Title: Nucleolar protein 6 (NOL6), Chlorocebus sabaeus

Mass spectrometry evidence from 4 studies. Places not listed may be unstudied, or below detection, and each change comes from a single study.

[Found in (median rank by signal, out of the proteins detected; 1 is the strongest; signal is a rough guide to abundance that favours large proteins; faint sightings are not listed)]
- COS-7 cells — #2200 of 7900 (1 study)
- Vero E6 cells — #1700 of 5100 (2 studies, 1000 to 2500)
- Vero E6 cells (Chlorocebus sabaeus with Severe acute respiratory syndrome coronavirus 2) — #1700 of 4400 (3 studies, 590 to 2300)